**Mucin-domain glycoproteins captured by inactive StcE from human OVCAR-3 ovarian cancer cell lysate [1-311 of 622]**

Mucin domains are long, densely O-glycosylated protein segments found on many secreted and cell-surface proteins. The bacterial protease StcE recognizes them, and its inactive E447D mutant, attached to beads, serves as a capture reagent. Lysate of OVCAR-3 ovarian carcinoma cells was enriched this way and compared with unenriched lysate.

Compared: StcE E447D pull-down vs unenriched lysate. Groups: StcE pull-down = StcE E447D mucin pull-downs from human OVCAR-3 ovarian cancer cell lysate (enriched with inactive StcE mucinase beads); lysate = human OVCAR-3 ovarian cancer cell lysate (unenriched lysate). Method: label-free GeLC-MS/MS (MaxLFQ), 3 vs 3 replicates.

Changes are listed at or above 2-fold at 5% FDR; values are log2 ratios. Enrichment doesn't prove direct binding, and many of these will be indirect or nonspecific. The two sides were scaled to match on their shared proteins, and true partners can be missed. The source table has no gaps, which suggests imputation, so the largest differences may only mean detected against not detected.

Of 3149 proteins tested, 622 were enriched.

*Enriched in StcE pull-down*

| gene | protein | log2 ratio | replicates agreeing |
| --- | --- | --- | --- |
| ADGRL2 | Adhesion G protein-coupled receptor L2 | +14.4 | 3/3 |
| DAG1 | Dystroglycan 1 | +13.2 | 3/3 |
| TMEM123 | Porimin | +12.8 | 3/3 |
| MUC1 | Mucin-1 | +12.3 | 3/3 |
| MUC15 | Mucin-15 | +12.2 | 3/3 |
| PLXDC2 | Plexin domain-containing protein 2 | +12.2 | 3/3 |
| SLITRK5 | SLIT and NTRK-like protein 5 | +11.8 | 3/3 |
| LDLR | Low-density lipoprotein receptor | +11.6 | 3/3 |
| ADGRF1 | Adhesion G-protein coupled receptor F1 | +11.6 | 3/3 |
| KCT2 | Keratinocyte-associated transmembrane protein 2 | +11.5 | 3/3 |
| EFNB2 | Ephrin-B2 | +11.5 | 3/3 |
| CD55 | Complement decay-accelerating factor | +11.1 | 3/3 |
| OLFML2A | Olfactomedin-like protein 2A | +11.0 | 3/3 |
| MANSC1 | MANSC domain-containing protein 1 | +10.8 | 3/3 |
| VASN | Vasorin | +10.5 | 3/3 |
| KIAA1549L | UPF0606 protein KIAA1549L | +10.4 | 3/3 |
| THEM4 | Acyl-coenzyme A thioesterase THEM4 | +10.3 | 3/3 |
| PTPRG | Receptor-type tyrosine-protein phosphatase gamma | +10.3 | 3/3 |
| SDC1 | Syndecan-1 | +10.1 | 3/3 |
| PODXL | Podocalyxin | +9.6 | 3/3 |
| LRP2 | Low-density lipoprotein receptor-related protein 2 | +9.6 | 3/3 |
| CD46 | Membrane cofactor protein | +9.6 | 3/3 |
| CADM1 | Cell adhesion molecule 1 | +9.5 | 3/3 |
| PODXL2 | Podocalyxin-like protein 2 | +9.5 | 3/3 |
| PTPRA | Receptor-type tyrosine-protein phosphatase alpha | +9.4 | 3/3 |
| ADGRL3 | Adhesion G protein-coupled receptor L3 | +9.4 | 3/3 |
| MCAM | Cell surface glycoprotein MUC18 | +9.3 | 3/3 |
| MFSD6 | Major facilitator superfamily domain-containing protein 6 | +9.3 | 3/3 |
| CCDC80 | Coiled-coil domain-containing protein 80 | +9.2 | 3/3 |
| MYL6B | Myosin light chain 6B | +9.1 | 3/3 |
| PLXNB1 | Plexin-B1 | +9.0 | 3/3 |
| VWA1 | von Willebrand factor A domain-containing protein 1 | +8.9 | 3/3 |
| SLC25A22 | Mitochondrial glutamate carrier 1 | +8.9 | 3/3 |
| NECTIN3 | Nectin-3 | +8.8 | 3/3 |
| LGALS9/LGALS9C/LGALS9B | Galectin-9 | +8.8 | 3/3 |
| SLC5A6 | Sodium-dependent multivitamin transporter | +8.7 | 3/3 |
| HSPG2 | Basement membrane-specific heparan sulfate proteoglycan core protein | +8.7 | 3/3 |
| TPM1 | Tropomyosin alpha-1 chain | +8.6 | 3/3 |
| ABCB11 | Bile salt export pump | +8.5 | 3/3 |
| HEG1 | Protein HEG homolog 1 | +8.3 | 3/3 |
| MIB1 | E3 ubiquitin-protein ligase MIB1 | +8.1 | 3/3 |
| ST6GALNAC1 | Alpha-N-acetylgalactosaminide alpha-2,6-sialyltransferase 1 | +8.1 | 3/3 |
| LAMB1 | Laminin subunit beta-1 | +8.0 | 3/3 |
| LRP8 | Low-density lipoprotein receptor-related protein 8 | +8.0 | 3/3 |
| SLITRK2 | SLIT and NTRK-like protein 2 | +8.0 | 3/3 |
| NDUFB5 | NADH dehydrogenase [ubiquinone] 1 beta subcomplex subunit 5, mitochondrial | +8.0 | 3/3 |
| LRRN4 | Leucine-rich repeat neuronal protein 4 | +7.9 | 3/3 |
| MUC20 | Mucin-20 | +7.9 | 3/3 |
| ADGRL1 | Adhesion G protein-coupled receptor L1 | +7.9 | 3/3 |
| CRB3 | Protein crumbs homolog 3 | +7.9 | 3/3 |
| LAMA1 | Laminin subunit alpha-1 | +7.7 | 3/3 |
| EFCAB14 | EF-hand calcium-binding domain-containing protein 14 | +7.7 | 3/3 |
| CSPG4 | Chondroitin sulfate proteoglycan 4 | +7.7 | 3/3 |
| LGALS8 | Galectin-8 | +7.7 | 3/3 |
| APP | Amyloid-beta precursor protein | +7.6 | 3/3 |
| MYL6 | Myosin light polypeptide 6 | +7.4 | 3/3 |
| LRRC8D | Volume-regulated anion channel subunit LRRC8D | +7.4 | 3/3 |
| YIPF2 | Protein YIPF2 | +7.4 | 3/3 |
| TPM3 | Tropomyosin alpha-3 chain | +7.3 | 3/3 |
| LRRC8A | Volume-regulated anion channel subunit LRRC8A | +7.3 | 3/3 |
| PRRT3 | Proline-rich transmembrane protein 3 | +7.2 | 3/3 |
| TXNDC9 | Thioredoxin domain-containing protein 9 | +7.2 | 3/3 |
| LAMC1 | Laminin subunit gamma-1 | +7.2 | 3/3 |
| CADM2 | Cell adhesion molecule 2 | +7.0 | 3/3 |
| AGRN | Agrin | +6.9 | 3/3 |
| FN1 | Fibronectin | +6.8 | 3/3 |
| SEZ6L2 | Seizure 6-like protein 2 | +6.8 | 3/3 |
| TMOD1 | Tropomodulin-1 | +6.7 | 3/3 |
| TMOD3 | Tropomodulin-3 | +6.7 | 3/3 |
| TM7SF2 | Delta(14)-sterol reductase TM7SF2 | +6.7 | 3/3 |
| LAMB2 | Laminin subunit beta-2 | +6.7 | 3/3 |
| KIAA1549 | UPF0606 protein KIAA1549 | +6.6 | 3/3 |
| TPM4 | Tropomyosin alpha-4 chain | +6.6 | 3/3 |
| MAN1B1 | Endoplasmic reticulum mannosyl-oligosaccharide 1,2-alpha-mannosidase | +6.5 | 3/3 |
| MYH9 | Myosin-9 | +6.4 | 3/3 |
| LAMA5 | Laminin subunit alpha-5 | +6.4 | 3/3 |
| ANPEP | Aminopeptidase N | +6.4 | 3/3 |
| ARPC4 | Actin-related protein 2/3 complex subunit 4 | +6.4 | 3/3 |
| MUC16 | Mucin-16 | +6.4 | 3/3 |
| MYH10 | Myosin-10 | +6.4 | 3/3 |
| GSN | Gelsolin | +6.3 | 3/3 |
| LYZ | Lysozyme C | +6.3 | 3/3 |
| ARPC2 | Actin-related protein 2/3 complex subunit 2 | +6.2 | 3/3 |
| ARGLU1 | Arginine and glutamate-rich protein 1 | +6.2 | 3/3 |
| MYO5A | Unconventional myosin-Va | +6.1 | 3/3 |
| ARF4 | ADP-ribosylation factor 4 | +6.1 | 3/3 |
| RAB18 | Ras-related protein Rab-18 | +6.1 | 3/3 |
| LRP1 | Prolow-density lipoprotein receptor-related protein 1 | +6.0 | 3/3 |
| ARPC3 | Actin-related protein 2/3 complex subunit 3 | +6.0 | 3/3 |
| CAPZB | F-actin-capping protein subunit beta | +6.0 | 3/3 |
| VPS28 | Vacuolar protein sorting-associated protein 28 homolog | +6.0 | 3/3 |
| NLGN4X/NLGN4Y/NLGN2 | Neuroligin-4, X-linked | +6.0 | 3/3 |
| CD59 | CD59 glycoprotein | +5.9 | 3/3 |
| COL18A1 | Collagen alpha-1(XVIII) chain | +5.9 | 3/3 |
| CLU | Clusterin | +5.9 | 3/3 |
| ARPC5L | Actin-related protein 2/3 complex subunit 5-like protein | +5.9 | 3/3 |
| TIMM23/TIMM23B | Mitochondrial import inner membrane translocase subunit Tim23 | +5.9 | 3/3 |
| SQSTM1 | Sequestosome-1 | +5.8 | 3/3 |
| GNPTAB | N-acetylglucosamine-1-phosphotransferase subunits alpha/beta | +5.8 | 3/3 |
| ARPC5 | Actin-related protein 2/3 complex subunit 5 | +5.7 | 3/3 |
| LSR | Lipolysis-stimulated lipoprotein receptor | +5.7 | 3/3 |
| RAB25 | Ras-related protein Rab-25 | +5.7 | 3/3 |
| GP1BA | Platelet glycoprotein Ib alpha chain | +5.6 | 3/3 |
| RACK1 | Small ribosomal subunit protein RACK1 | +5.6 | 3/3 |
| ARF1/ARF3 | ADP-ribosylation factor 1 | +5.5 | 3/3 |
| MTUS1 | Microtubule-associated tumor suppressor 1 | +5.5 | 3/3 |
| RPS24 | Small ribosomal subunit protein eS24 | +5.5 | 3/3 |
| KRT18 | Keratin, type I cytoskeletal 18 | +5.4 | 3/3 |
| PIK3CB | Phosphatidylinositol 4,5-bisphosphate 3-kinase catalytic subunit beta isoform | +5.4 | 3/3 |
| ARF5 | ADP-ribosylation factor 5 | +5.3 | 3/3 |
| MYH11 | Myosin-11 | +5.3 | 3/3 |
| RAB2B | Ras-related protein Rab-2B | +5.2 | 3/3 |
| SORL1 | Sortilin-related receptor | +5.2 | 3/3 |
| CCT6B | T-complex protein 1 subunit zeta-2 | +5.2 | 3/3 |
| RPL23A | Large ribosomal subunit protein uL23 | +5.1 | 3/3 |
| AP3B1 | AP-3 complex subunit beta-1 | +5.1 | 3/3 |
| NID2 | Nidogen-2 | +5.1 | 3/3 |
| RPL15 | Large ribosomal subunit protein eL15 | +5.1 | 3/3 |
| ACTG1 | Actin, cytoplasmic 2 | +5.0 | 3/3 |
| RAB13 | Ras-related protein Rab-13 | +5.0 | 3/3 |
| MARCHF5 | E3 ubiquitin-protein ligase MARCHF5 | +5.0 | 3/3 |
| EIF2B1 | Translation initiation factor eIF2B subunit alpha | +5.0 | 3/3 |
| FGFBP1 | Fibroblast growth factor-binding protein 1 | +5.0 | 3/3 |
| RPL24 | Large ribosomal subunit protein eL24 | +5.0 | 3/3 |
| THEM6 | Protein THEM6 | +5.0 | 3/3 |
| ACTR3 | Actin-related protein 3 | +5.0 | 3/3 |
| LRRC8E | Volume-regulated anion channel subunit LRRC8E | +4.9 | 3/3 |
| RPL17 | Large ribosomal subunit protein uL22 | +4.9 | 3/3 |
| Q6ZTK2 | Putative uncharacterized protein LOC400499 | +4.8 | 3/3 |
| CAPZA1 | F-actin-capping protein subunit alpha-1 | +4.8 | 3/3 |
| MCCC1 | Methylcrotonoyl-CoA carboxylase subunit alpha, mitochondrial | +4.8 | 3/3 |
| NDUFS7 | NADH dehydrogenase [ubiquinone] iron-sulfur protein 7, mitochondrial | +4.8 | 3/3 |
| EMC4 | ER membrane protein complex subunit 4 | +4.8 | 3/3 |
| MRPL47 | Large ribosomal subunit protein uL29m | +4.8 | 3/3 |
| SCAMP2 | Secretory carrier-associated membrane protein 2 | +4.8 | 3/3 |
| CD44 | CD44 antigen | +4.8 | 3/3 |
| MRPL16 | Large ribosomal subunit protein uL16m | +4.8 | 3/3 |
| DHFR | Dihydrofolate reductase | +4.7 | 3/3 |
| CAPN1 | Calpain-1 catalytic subunit | +4.7 | 3/3 |
| RPL14 | Large ribosomal subunit protein eL14 | +4.7 | 3/3 |
| ARPC1A | Actin-related protein 2/3 complex subunit 1A | +4.6 | 3/3 |
| CLPP | ATP-dependent Clp protease proteolytic subunit, mitochondrial | +4.6 | 3/3 |
| RPL18 | Large ribosomal subunit protein eL18 | +4.6 | 3/3 |
| MCU | Calcium uniporter protein, mitochondrial | +4.6 | 3/3 |
| MRPS2 | Small ribosomal subunit protein uS2m | +4.5 | 3/3 |
| CRYAB | Alpha-crystallin B chain | +4.5 | 3/3 |
| RAB3D | Ras-related protein Rab-3D | +4.5 | 3/3 |
| RDH11 | Retinol dehydrogenase 11 | +4.5 | 3/3 |
| NUP93 | Nuclear pore complex protein Nup93 | +4.5 | 3/3 |
| EXOC4 | Exocyst complex component 4 | +4.5 | 3/3 |
| PTPRJ | Receptor-type tyrosine-protein phosphatase eta | +4.5 | 3/3 |
| MYO1B | Unconventional myosin-Ib | +4.5 | 3/3 |
| RAB2A | Ras-related protein Rab-2A | +4.5 | 3/3 |
| TMEM11 | Transmembrane protein 11, mitochondrial | +4.5 | 3/3 |
| ACTR2 | Actin-related protein 2 | +4.5 | 3/3 |
| PGAM5 | Serine/threonine-protein phosphatase PGAM5, mitochondrial | +4.4 | 3/3 |
| PYCR3 | Pyrroline-5-carboxylate reductase 3 | +4.4 | 3/3 |
| FAM168A | Protein FAM168A | +4.4 | 3/3 |
| RPL28 | Large ribosomal subunit protein eL28 | +4.4 | 3/3 |
| CPVL | Probable serine carboxypeptidase CPVL | +4.4 | 3/3 |
| RAN | GTP-binding nuclear protein Ran | +4.4 | 3/3 |
| RPS23 | Small ribosomal subunit protein uS12 | +4.4 | 3/3 |
| AKT2 | RAC-beta serine/threonine-protein kinase | +4.4 | 3/3 |
| RAC3 | Ras-related C3 botulinum toxin substrate 3 | +4.3 | 3/3 |
| RAB6B | Ras-related protein Rab-6B | +4.3 | 3/3 |
| ERGIC2 | Endoplasmic reticulum-Golgi intermediate compartment protein 2 | +4.3 | 3/3 |
| PCTP | Phosphatidylcholine transfer protein | +4.3 | 3/3 |
| MYO1C | Unconventional myosin-Ic | +4.3 | 3/3 |
| RPL27A | Large ribosomal subunit protein uL15 | +4.3 | 3/3 |
| DHRS4 | Dehydrogenase/reductase SDR family member 4 | +4.3 | 3/3 |
| HNRNPR | Heterogeneous nuclear ribonucleoprotein R | +4.3 | 3/3 |
| PTRH2 | Peptidyl-tRNA hydrolase 2, mitochondrial | +4.3 | 3/3 |
| RPL7 | Large ribosomal subunit protein uL30 | +4.3 | 3/3 |
| WDR11 | WD repeat-containing protein 11 | +4.3 | 3/3 |
| NMD3 | 60S ribosomal export protein NMD3 | +4.2 | 3/3 |
| NAMPT | Nicotinamide phosphoribosyltransferase | +4.2 | 3/3 |
| NDUFA9 | NADH dehydrogenase [ubiquinone] 1 alpha subcomplex subunit 9, mitochondrial | +4.2 | 3/3 |
| DBN1 | Drebrin | +4.2 | 3/3 |
| RPL27 | Large ribosomal subunit protein eL27 | +4.2 | 3/3 |
| RPL10/RPL10L | Large ribosomal subunit protein uL16 | +4.2 | 3/3 |
| MYADM | Myeloid-associated differentiation marker | +4.2 | 3/3 |
| PPCS | Phosphopantothenate--cysteine ligase | +4.2 | 3/3 |
| CPD | Carboxypeptidase D | +4.1 | 3/3 |
| ERLIN2 | Erlin-2 | +4.1 | 3/3 |
| MCM7 | DNA replication licensing factor MCM7 | +4.1 | 3/3 |
| RPL13A | Large ribosomal subunit protein uL13 | +4.1 | 3/3 |
| EPHA2 | Ephrin type-A receptor 2 | +4.1 | 3/3 |
| ACTA1 | Actin, alpha skeletal muscle | +4.1 | 3/3 |
| RAB5C | Ras-related protein Rab-5C | +4.1 | 3/3 |
| NAT10 | RNA cytidine acetyltransferase | +4.1 | 3/3 |
| ARPC1B | Actin-related protein 2/3 complex subunit 1B | +4.1 | 3/3 |
| PHB2 | Prohibitin-2 | +4.1 | 3/3 |
| ELAC2 | Zinc phosphodiesterase ELAC protein 2 | +4.1 | 3/3 |
| MCM2 | DNA replication licensing factor MCM2 | +4.1 | 3/3 |
| AP3S1 | AP-3 complex subunit sigma-1 | +4.1 | 3/3 |
| TIMM50 | Mitochondrial import inner membrane translocase subunit TIM50 | +4.0 | 3/3 |
| RPS4X | Small ribosomal subunit protein eS4, X isoform | +4.0 | 3/3 |
| RPS7 | Small ribosomal subunit protein eS7 | +4.0 | 3/3 |
| PLD3 | 5'-3' exonuclease PLD3 | +4.0 | 3/3 |
| LYPLA2 | Acyl-protein thioesterase 2 | +4.0 | 3/3 |
| ACY1 | Aminoacylase-1 | +4.0 | 3/3 |
| COL12A1 | Collagen alpha-1(XII) chain | +4.0 | 3/3 |
| ATP5F1C | ATP synthase F(1) complex subunit gamma, mitochondrial | +4.0 | 3/3 |
| NXF1 | Nuclear RNA export factor 1 | +4.0 | 3/3 |
| AK3 | GTP:AMP phosphotransferase AK3, mitochondrial | +4.0 | 3/3 |
| TRAP1 | Heat shock protein 75 kDa, mitochondrial | +4.0 | 3/3 |
| RPL7A | Large ribosomal subunit protein eL8 | +4.0 | 3/3 |
| RPS3A | Small ribosomal subunit protein eS1 | +4.0 | 3/3 |
| RAP1B/RAP1BL/RAP1A | Ras-related protein Rap-1b | +4.0 | 3/3 |
| SRM | Spermidine synthase | +3.9 | 3/3 |
| RPL32 | Large ribosomal subunit protein eL32 | +3.9 | 3/3 |
| FAM120A | Constitutive coactivator of PPAR-gamma-like protein 1 | +3.9 | 3/3 |
| LTBP1 | Latent-transforming growth factor beta-binding protein 1 | +3.9 | 3/3 |
| RPL11 | Large ribosomal subunit protein uL5 | +3.9 | 3/3 |
| TPD52 | Tumor protein D52 | +3.9 | 3/3 |
| HNRNPM | Heterogeneous nuclear ribonucleoprotein M | +3.9 | 3/3 |
| KIFBP | KIF-binding protein | +3.9 | 3/3 |
| DHRS7B | Dehydrogenase/reductase SDR family member 7B | +3.9 | 3/3 |
| SURF4 | Surfeit locus protein 4 | +3.9 | 3/3 |
| KANK2 | KN motif and ankyrin repeat domain-containing protein 2 | +3.9 | 3/3 |
| TGM2 | Protein-glutamine gamma-glutamyltransferase 2 | +3.9 | 3/3 |
| ATP6V0D1 | V-type proton ATPase subunit d 1 | +3.8 | 3/3 |
| PKP1 | Plakophilin-1 | +3.8 | 3/3 |
| PRAF2 | PRA1 family protein 2 | +3.8 | 3/3 |
| RAB6A | Ras-related protein Rab-6A | +3.8 | 3/3 |
| PC | Pyruvate carboxylase, mitochondrial | +3.8 | 3/3 |
| RPL19 | Large ribosomal subunit protein eL19 | +3.8 | 3/3 |
| RPS3 | Small ribosomal subunit protein uS3 | +3.8 | 3/3 |
| RALY | RNA-binding protein Raly | +3.8 | 3/3 |
| PSMD3 | 26S proteasome non-ATPase regulatory subunit 3 | +3.8 | 3/3 |
| CDK5 | Cyclin-dependent kinase 5 | +3.8 | 3/3 |
| FYTTD1 | UAP56-interacting factor | +3.8 | 3/3 |
| DDX3X/DDX3Y | ATP-dependent RNA helicase DDX3X | +3.8 | 3/3 |
| STAT3 | Signal transducer and activator of transcription 3 | +3.8 | 3/3 |
| UBIAD1 | UbiA prenyltransferase domain-containing protein 1 | +3.7 | 3/3 |
| RPS8 | Small ribosomal subunit protein eS8 | +3.7 | 3/3 |
| RPS6 | Small ribosomal subunit protein eS6 | +3.7 | 3/3 |
| UQCRC2 | Cytochrome b-c1 complex subunit 2, mitochondrial | +3.7 | 3/3 |
| DPM1 | Dolichol-phosphate mannosyltransferase subunit 1 | +3.7 | 3/3 |
| PHB1 | Prohibitin 1 | +3.7 | 3/3 |
| PIK3R4 | Phosphoinositide 3-kinase regulatory subunit 4 | +3.7 | 3/3 |
| TRIP13 | Pachytene checkpoint protein 2 homolog | +3.7 | 3/3 |
| ARCN1 | Coatomer subunit delta | +3.7 | 3/3 |
| RPN2 | Dolichyl-diphosphooligosaccharide--protein glycosyltransferase subunit 2 | +3.7 | 3/3 |
| MRPL24 | Large ribosomal subunit protein uL24m | +3.7 | 3/3 |
| ALDH18A1 | Delta-1-pyrroline-5-carboxylate synthase | +3.7 | 3/3 |
| ATP5F1B | ATP synthase F(1) complex subunit beta, mitochondrial | +3.6 | 3/3 |
| GTF2E1 | General transcription factor IIE subunit 1 | +3.6 | 3/3 |
| RAB7A | Ras-related protein Rab-7a | +3.6 | 3/3 |
| SDF4 | 45 kDa calcium-binding protein | +3.6 | 3/3 |
| PFAS | Phosphoribosylformylglycinamidine synthase | +3.6 | 3/3 |
| RHOG | Rho-related GTP-binding protein RhoG | +3.6 | 3/3 |
| PTPRS | Receptor-type tyrosine-protein phosphatase S | +3.6 | 3/3 |
| PRPF6 | Pre-mRNA-processing factor 6 | +3.6 | 3/3 |
| NOL6 | Nucleolar protein 6 | +3.6 | 3/3 |
| POLR2E | DNA-directed RNA polymerases I, II, and III subunit RPABC1 | +3.6 | 3/3 |
| VDAC3 | Non-selective voltage-gated ion channel VDAC3 | +3.6 | 3/3 |
| TNFAIP2 | Tumor necrosis factor alpha-induced protein 2 | +3.5 | 3/3 |
| RAB5B | Ras-related protein Rab-5B | +3.5 | 3/3 |
| TP53RK | EKC/KEOPS complex subunit TP53RK | +3.5 | 3/3 |
| H1-0 | Histone H1.0 | +3.5 | 3/3 |
| PSMD14 | 26S proteasome non-ATPase regulatory subunit 14 | +3.5 | 3/3 |
| SEC24C | Protein transport protein Sec24C | +3.5 | 3/3 |
| ATAD3A | ATPase family AAA domain-containing protein 3A | +3.5 | 3/3 |
| DDX47 | Probable ATP-dependent RNA helicase DDX47 | +3.5 | 3/3 |
| GSTK1 | Glutathione S-transferase kappa 1 | +3.5 | 3/3 |
| EIF3C/EIF3CL | Eukaryotic translation initiation factor 3 subunit C | +3.5 | 3/3 |
| RSU1 | Ras suppressor protein 1 | +3.5 | 3/3 |
| RBM15 | RNA-binding protein 15 | +3.5 | 3/3 |
| DCXR | L-xylulose reductase | +3.5 | 3/3 |
| GTF2I | General transcription factor II-I | +3.5 | 3/3 |
| RAB34 | Ras-related protein Rab-34 | +3.5 | 3/3 |
| SPCS3 | Signal peptidase complex subunit 3 | +3.5 | 3/3 |
| PCNT | Pericentrin | +3.5 | 3/3 |
| EIF3L | Eukaryotic translation initiation factor 3 subunit L | +3.5 | 3/3 |
| RAB35 | Ras-related protein Rab-35 | +3.5 | 3/3 |
| PPFIBP2 | Liprin-beta-2 | +3.5 | 3/3 |
| PRMT3 | Protein arginine N-methyltransferase 3 | +3.5 | 3/3 |
| ZC3HAV1L | Zinc finger CCCH-type antiviral protein 1-like | +3.5 | 3/3 |
| TCP1 | T-complex protein 1 subunit alpha | +3.5 | 3/3 |
| RPL26 | Large ribosomal subunit protein uL24 | +3.5 | 3/3 |
| MVB12A | Multivesicular body subunit 12A | +3.4 | 3/3 |
| AK6 | Adenylate kinase isoenzyme 6 | +3.4 | 3/3 |
| RPL4 | Large ribosomal subunit protein uL4 | +3.4 | 3/3 |
| XPO1 | Exportin-1 | +3.4 | 3/3 |
| GART | Trifunctional purine biosynthetic protein adenosine-3 | +3.4 | 3/3 |
| TMEM33 | Transmembrane protein 33 | +3.4 | 3/3 |
| SGPL1 | Sphingosine-1-phosphate lyase 1 | +3.4 | 3/3 |
| AP1S1 | AP-1 complex subunit sigma-1A | +3.4 | 3/3 |
| RABL3 | Rab-like protein 3 | +3.4 | 3/3 |
| HSPB1 | Heat shock protein beta-1 | +3.4 | 3/3 |
| HDAC2 | Histone deacetylase 2 | +3.4 | 3/3 |
| NSDHL | Sterol-4-alpha-carboxylate 3-dehydrogenase, decarboxylating | +3.4 | 3/3 |
| EPPK1 | Epiplakin | +3.4 | 3/3 |
| YARS2 | Tyrosine--tRNA ligase, mitochondrial | +3.4 | 3/3 |
| NELFCD | Negative elongation factor C/D | +3.4 | 3/3 |
| ATP5F1A | ATP synthase F(1) complex subunit alpha, mitochondrial | +3.4 | 3/3 |
| SULT1A1/SULT1A4/SULT1A3/… | Sulfotransferase 1A1 | +3.4 | 3/3 |
| RAB21 | Ras-related protein Rab-21 | +3.4 | 3/3 |
| RPS9 | Small ribosomal subunit protein uS4 | +3.4 | 3/3 |
| DNMT3A | DNA (cytosine-5)-methyltransferase 3A | +3.4 | 3/3 |
| MLEC | Malectin | +3.4 | 3/3 |
| PFKL | ATP-dependent 6-phosphofructokinase, liver type | +3.4 | 3/3 |
| STAT1 | Signal transducer and activator of transcription 1-alpha/beta | +3.4 | 3/3 |
| GNAS | Guanine nucleotide-binding protein G(s) subunit alpha isoforms short | +3.3 | 3/3 |
| APRT | Adenine phosphoribosyltransferase | +3.3 | 3/3 |
| NONO | Non-POU domain-containing octamer-binding protein | +3.3 | 3/3 |
| EEF1A1/EEF1A1P5 | Elongation factor 1-alpha 1 | +3.3 | 3/3 |
| PKN1 | Serine/threonine-protein kinase N1 | +3.3 | 3/3 |
| DNAJC10 | DnaJ homolog subfamily C member 10 | +3.3 | 3/3 |
| NPR1 | Atrial natriuretic peptide receptor 1 | +3.3 | 3/3 |

Canonical mucins MUC1 and MUC15 are among the most enriched proteins. They appear alongside other surface glycoproteins with mucin-like regions, such as dystroglycan, CD55, syndecan-1 and podocalyxin. Fold values in the thousands indicate proteins found only in the eluate and should not be read as exact ratios.